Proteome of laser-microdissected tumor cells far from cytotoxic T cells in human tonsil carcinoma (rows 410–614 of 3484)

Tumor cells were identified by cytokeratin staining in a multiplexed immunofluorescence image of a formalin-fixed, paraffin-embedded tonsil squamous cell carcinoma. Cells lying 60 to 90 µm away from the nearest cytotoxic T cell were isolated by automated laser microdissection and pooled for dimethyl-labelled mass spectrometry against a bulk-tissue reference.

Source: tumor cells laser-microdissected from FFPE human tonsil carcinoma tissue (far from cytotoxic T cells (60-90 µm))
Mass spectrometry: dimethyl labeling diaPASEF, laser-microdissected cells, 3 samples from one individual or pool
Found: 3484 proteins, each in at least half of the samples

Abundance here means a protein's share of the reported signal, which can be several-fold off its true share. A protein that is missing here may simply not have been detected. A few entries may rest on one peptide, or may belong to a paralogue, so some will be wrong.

Rank	Gene name	Description	Share (%)	Detected in
410	MCM2	DNA replication licensing factor MCM2	0.052	3/3
411	EIF4H	Eukaryotic translation initiation factor 4H	0.051	3/3
412	EEF1A2	Elongation factor 1-alpha 2	0.051	3/3
413	STRAP	Serine-threonine kinase receptor-associated protein	0.051	3/3
414	ARPC4	Actin-related protein 2/3 complex subunit 4	0.051	3/3
415	ATP6V1H	V-type proton ATPase subunit H	0.051	3/3
416	DYNLRB1	Dynein light chain roadblock-type 1	0.05	3/3
417	RAB7A	Ras-related protein Rab-7a	0.05	3/3
418	PEBP1	Phosphatidylethanolamine-binding protein 1	0.05	3/3
419	NQO2	Ribosyldihydronicotinamide dehydrogenase [quinone]	0.05	3/3
420	SLC25A3	Solute carrier family 25 member 3	0.05	3/3
421	IARS2	Isoleucine--tRNA ligase, mitochondrial	0.05	3/3
422	RAB1B	Ras-related protein Rab-1B	0.05	3/3
423	UBXN1	UBX domain-containing protein 1	0.05	3/3
424	LGALS3BP	Galectin-3-binding protein	0.05	3/3
425	ARHGDIA	Rho GDP-dissociation inhibitor 1	0.05	3/3
426	PRKAR1A	cAMP-dependent protein kinase type I-alpha regulatory subunit	0.05	3/3
427	GMPR2	GMP reductase 2	0.05	3/3
428	LMNB1	Lamin-B1	0.05	3/3
429	GOT2	Aspartate aminotransferase, mitochondrial	0.05	3/3
430	APOA1	Apolipoprotein A-I	0.05	3/3
431	LSM1	U6 snRNA-associated Sm-like protein LSm1	0.05	3/3
432	STAT1	Signal transducer and activator of transcription 1-alpha/beta	0.049	3/3
433	SCP2	Sterol carrier protein 2	0.049	3/3
434	TXNL1	Thioredoxin-like protein 1	0.049	3/3
435	HK1	Hexokinase-1	0.049	3/3
436	PRDX4	Peroxiredoxin-4	0.049	3/3
437	LAP3	Cytosol aminopeptidase	0.049	3/3
438	PRKDC	DNA-dependent protein kinase catalytic subunit	0.049	3/3
439	DLAT	Dihydrolipoyllysine-residue acetyltransferase component of pyruvate dehydrogenase complex, mitochondrial	0.049	3/3
440	EEF1B2	Elongation factor 1-beta	0.049	3/3
441	SORD	Sorbitol dehydrogenase	0.049	3/3
442	LAMTOR1	Ragulator complex protein LAMTOR1	0.048	3/3
443	LASP1	LIM and SH3 domain protein 1	0.048	3/3
444	CAPN1	Calpain-1 catalytic subunit	0.048	3/3
445	TOP1	DNA topoisomerase 1	0.048	3/3
446	YWHAH	14-3-3 protein eta	0.048	3/3
447	EIF4G1	Eukaryotic translation initiation factor 4 gamma 1	0.048	3/3
448	RPS29	Small ribosomal subunit protein uS14	0.048	3/3
449	RAB10	Ras-related protein Rab-10	0.048	3/3
450	IGKV1-17	Immunoglobulin kappa variable 1-17	0.048	3/3
451	ELAVL1	ELAV-like protein 1	0.048	3/3
452	ETFB	Electron transfer flavoprotein subunit beta	0.048	3/3
453	RPL28	Large ribosomal subunit protein eL28	0.048	3/3
454	TACSTD2	Tumor-associated calcium signal transducer 2	0.047	3/3
455	IGKV1-27/IGKV1-8/IGKV1-9	Immunoglobulin kappa variable 1-27	0.047	3/3
456	LTA4H	Leukotriene A-4 hydrolase	0.047	3/3
457	IGHV3-74	Immunoglobulin heavy variable 3-74	0.047	2/3
458	FN1	Fibronectin	0.047	3/3
459	GNA11	Guanine nucleotide-binding protein subunit alpha-11	0.047	3/3
460	LAMP2	Lysosome-associated membrane glycoprotein 2	0.047	3/3
461	RAB2A	Ras-related protein Rab-2A	0.047	3/3
462	PRKCSH	Glucosidase 2 subunit beta	0.047	3/3
463	H1-10	Histone H1.10	0.047	3/3
464	EIF3B	Eukaryotic translation initiation factor 3 subunit B	0.047	3/3
465	SUCLG2	Succinate--CoA ligase [GDP-forming] subunit beta, mitochondrial	0.047	3/3
466	PLEC	Plectin	0.047	3/3
467	YWHAG	14-3-3 protein gamma	0.047	3/3
468	DYNC1I2	Cytoplasmic dynein 1 intermediate chain 2	0.047	3/3
469	CYB5A	Cytochrome b5	0.047	3/3
470	LRPAP1	Alpha-2-macroglobulin receptor-associated protein	0.047	3/3
471	PRDX6	Peroxiredoxin-6	0.046	3/3
472	ITGB1	Integrin beta-1	0.046	3/3
473	NACA	Nascent polypeptide-associated complex subunit alpha, muscle-specific form	0.046	3/3
474	RPS3	Small ribosomal subunit protein uS3	0.046	3/3
475	DCTN4	Dynactin subunit 4	0.046	3/3
476	SERPINB5	Serpin B5	0.046	3/3
477	D2HGDH	D-2-hydroxyglutarate dehydrogenase, mitochondrial	0.046	2/3
478	CALR	Calreticulin	0.046	3/3
479	DDB1	DNA damage-binding protein 1	0.045	3/3
480	S100A4	Protein S100-A4	0.045	3/3
481	LMAN1	Protein ERGIC-53	0.045	3/3
482	DCTN2	Dynactin subunit 2	0.045	3/3
483	EFTUD2	116 kDa U5 small nuclear ribonucleoprotein component	0.045	3/3
484	RPL18	Large ribosomal subunit protein eL18	0.045	3/3
485	EIF6	Eukaryotic translation initiation factor 6	0.045	3/3
486	TRIM28	Transcription intermediary factor 1-beta	0.045	3/3
487	HINT2	Adenosine 5'-monophosphoramidase HINT2	0.045	3/3
488	MVP	Major vault protein	0.045	3/3
489	DDX46	Probable ATP-dependent RNA helicase DDX46	0.045	3/3
490	H2AC21	Histone H2A type 2-B	0.045	3/3
491	DCK	Deoxycytidine kinase	0.045	3/3
492	ALDOC	Fructose-bisphosphate aldolase C	0.045	3/3
493	RTCB	RNA-splicing ligase RtcB homolog	0.045	3/3
494	FLNA	Filamin-A	0.045	3/3
495	BCAS2	Pre-mRNA-splicing factor SPF27	0.044	3/3
496	LMAN2	Vesicular integral-membrane protein VIP36	0.044	3/3
497	RPS28	Small ribosomal subunit protein eS28	0.044	3/3
498	EIF2S1	Eukaryotic translation initiation factor 2 subunit 1	0.044	3/3
499	RPS21	Small ribosomal subunit protein eS21	0.044	3/3
500	SLC25A5	ADP/ATP translocase 2	0.044	3/3
501	NT5C	5'(3')-deoxyribonucleotidase, cytosolic type	0.044	3/3
502	SBDS	Ribosome maturation protein SBDS	0.044	3/3
503	LSM7	U6 snRNA-associated Sm-like protein LSm7	0.044	3/3
504	S100A2	Protein S100-A2	0.044	3/3
505	MAGOH/MAGOHB	Protein mago nashi homolog	0.044	3/3
506	BCL3	B-cell lymphoma 3 protein	0.043	2/3
507	UQCRC2	Cytochrome b-c1 complex subunit 2, mitochondrial	0.043	3/3
508	SSB	Lupus La protein	0.043	3/3
509	MTHFD1	C-1-tetrahydrofolate synthase, cytoplasmic	0.043	3/3
510	DNAJB4	DnaJ homolog subfamily B member 4	0.043	3/3
511	CORO1C	Coronin-1C	0.043	3/3
512	ECH1	Delta(3,5)-Delta(2,4)-dienoyl-CoA isomerase, mitochondrial	0.043	3/3
513	UBE2M	NEDD8-conjugating enzyme Ubc12	0.043	3/3
514	LSS	Lanosterol synthase	0.043	3/3
515	IGKV1D-33/IGKV1-33	Immunoglobulin kappa variable 1D-33	0.043	3/3
516	AKR7A2	Aflatoxin B1 aldehyde reductase member 2	0.043	3/3
517	RFC2	Replication factor C subunit 2	0.043	3/3
518	FGG	Fibrinogen gamma chain	0.043	3/3
519	ATP1B1	Sodium/potassium-transporting ATPase subunit beta-1	0.042	3/3
520	SMARCA5	SWI/SNF-related matrix-associated actin-dependent regulator of chromatin subfamily A member 5	0.042	3/3
521	FBL	rRNA 2'-O-methyltransferase fibrillarin	0.042	3/3
522	PXDN	Peroxidasin homolog	0.042	3/3
523	SERPINC1	Antithrombin-III	0.042	3/3
524	PNPT1	Polyribonucleotide nucleotidyltransferase 1, mitochondrial	0.042	3/3
525	MGAT1	Alpha-1,3-mannosyl-glycoprotein 2-beta-N-acetylglucosaminyltransferase	0.042	3/3
526	CLIC1	Chloride intracellular channel protein 1	0.042	3/3
527	RFC4	Replication factor C subunit 4	0.042	3/3
528	HSD17B4	Peroxisomal multifunctional enzyme type 2	0.042	3/3
529	CCT6A	T-complex protein 1 subunit zeta	0.042	3/3
530	PROM2	Prominin-2	0.042	3/3
531	SERPINB1	Leukocyte elastase inhibitor	0.042	3/3
532	UCHL3	Ubiquitin carboxyl-terminal hydrolase isozyme L3	0.042	3/3
533	TFG	Protein TFG	0.041	3/3
534	GORASP2	Golgi reassembly-stacking protein 2	0.041	3/3
535	HNRNPUL2	Heterogeneous nuclear ribonucleoprotein U-like protein 2	0.041	3/3
536	SURF4	Surfeit locus protein 4	0.041	3/3
537	NAMPT	Nicotinamide phosphoribosyltransferase	0.041	3/3
538	GDI2	Rab GDP dissociation inhibitor beta	0.041	3/3
539	RUVBL1	RuvB-like 1	0.041	3/3
540	PPT1	Palmitoyl-protein thioesterase 1	0.041	2/3
541	EXOSC6	Exosome complex component MTR3	0.041	3/3
542	LYPLA1	Acyl-protein thioesterase 1	0.041	3/3
543	GMPS	GMP synthase [glutamine-hydrolyzing]	0.04	3/3
544	MAT2A	S-adenosylmethionine synthase isoform type-2	0.04	3/3
545	PTER	N-acetyltaurine hydrolase	0.04	3/3
546	TES	Testin	0.04	3/3
547	HADHB	Trifunctional enzyme subunit beta, mitochondrial	0.04	3/3
548	ITGA6	Integrin alpha-6	0.04	3/3
549	TRMT5	tRNA (guanine(37)-N(1))-methyltransferase	0.04	3/3
550	HTATIP2	Protein HTATIP2	0.04	3/3
551	RPL27A	Large ribosomal subunit protein uL15	0.04	2/3
552	RALY	RNA-binding protein Raly	0.04	3/3
553	FGB	Fibrinogen beta chain	0.04	3/3
554	NHERF1	Na(+)/H(+) exchange regulatory cofactor NHE-RF1	0.04	3/3
555	DZIP3	E3 ubiquitin-protein ligase DZIP3	0.04	3/3
556	GLOD4	Glyoxalase domain-containing protein 4	0.04	3/3
557	SAR1A	Small COPII coat GTPase SAR1A	0.04	3/3
558	ATIC	Bifunctional purine biosynthesis protein ATIC	0.04	3/3
559	ACTR2	Actin-related protein 2	0.04	3/3
560	CAVIN1	Caveolae-associated protein 1	0.04	3/3
561	CTNND1	Catenin delta-1	0.04	3/3
562	MAD2L1	Mitotic spindle assembly checkpoint protein MAD2A	0.04	3/3
563	SEPTIN2	Septin-2	0.039	3/3
564	EIF5A	Eukaryotic translation initiation factor 5A-1	0.039	3/3
565	EIF2S3	Eukaryotic translation initiation factor 2 subunit 3	0.039	3/3
566	IQGAP1	Ras GTPase-activating-like protein IQGAP1	0.039	3/3
567	PSMB2	Proteasome subunit beta type-2	0.039	3/3
568	RUVBL2	RuvB-like 2	0.039	3/3
569	SFXN1	Sideroflexin-1	0.039	3/3
570	PSMA2	Proteasome subunit alpha type-2	0.039	3/3
571	PPA2	Inorganic pyrophosphatase 2, mitochondrial	0.039	3/3
572	MCM4	DNA replication licensing factor MCM4	0.039	3/3
573	PSMA6	Proteasome subunit alpha type-6	0.039	3/3
574	FH	Fumarate hydratase, mitochondrial	0.039	3/3
575	POGLUT1	Protein O-glucosyltransferase 1	0.039	3/3
576	TOMM70	Mitochondrial import receptor subunit TOM70	0.039	3/3
577	KRT1	Keratin, type II cytoskeletal 1	0.039	3/3
578	FBLN5	Fibulin-5	0.039	3/3
579	FDPS	Farnesyl pyrophosphate synthase	0.039	3/3
580	IVD	Isovaleryl-CoA dehydrogenase, mitochondrial	0.039	3/3
581	RAB11B	Ras-related protein Rab-11B	0.038	3/3
582	DARS2	Aspartate--tRNA ligase, mitochondrial	0.038	3/3
583	HNRNPL	Heterogeneous nuclear ribonucleoprotein L	0.038	3/3
584	COX5A	Cytochrome c oxidase subunit 5A, mitochondrial	0.038	3/3
585	ACADM	Medium-chain specific acyl-CoA dehydrogenase, mitochondrial	0.038	3/3
586	RAD21	Double-strand-break repair protein rad21 homolog	0.038	3/3
587	CMBL	Carboxymethylenebutenolidase homolog	0.038	3/3
588	H1-5	Histone H1.5	0.038	3/3
589	GDI1	Rab GDP dissociation inhibitor alpha	0.038	3/3
590	DDX42	ATP-dependent RNA helicase DDX42	0.038	3/3
591	GFPT1	Glutamine--fructose-6-phosphate aminotransferase [isomerizing] 1	0.038	3/3
592	TARDBP	TAR DNA-binding protein 43	0.038	3/3
593	GTPBP4	GTP-binding protein 4	0.038	3/3
594	GRPEL1	GrpE protein homolog 1, mitochondrial	0.038	3/3
595	CORO1B	Coronin-1B	0.037	3/3
596	RAP2B	Ras-related protein Rap-2b	0.037	3/3
597	CKAP4	Cytoskeleton-associated protein 4	0.037	3/3
598	AARSD1	Alanyl-tRNA editing protein Aarsd1	0.037	3/3
599	ANXA7	Annexin A7	0.037	3/3
600	RRBP1	Ribosome-binding protein 1	0.037	3/3
601	HPGD	15-hydroxyprostaglandin dehydrogenase [NAD(+)]	0.037	3/3
602	RPL5	Large ribosomal subunit protein uL18	0.037	3/3
603	PLGRKT	Plasminogen receptor (KT)	0.037	3/3
604	ACO2	Aconitate hydratase, mitochondrial	0.037	3/3
605	SAFB	Scaffold attachment factor B1	0.037	3/3
606	TAP1	Antigen peptide transporter 1	0.037	3/3
607	BLVRB	Flavin reductase (NADPH)	0.037	3/3
608	H2AC11/H2AC7/H2AC20/…	Histone H2A type 1	0.037	3/3
609	ALDH1L1	Cytosolic 10-formyltetrahydrofolate dehydrogenase	0.037	3/3
610	PNN	Pinin	0.037	3/3
611	CLIP1	CAP-Gly domain-containing linker protein 1	0.037	3/3
612	CNDP2	Cytosolic non-specific dipeptidase	0.037	3/3
613	C17orf75	Protein Njmu-R1	0.037	3/3
614	GLRX3	Glutaredoxin-3	0.037	3/3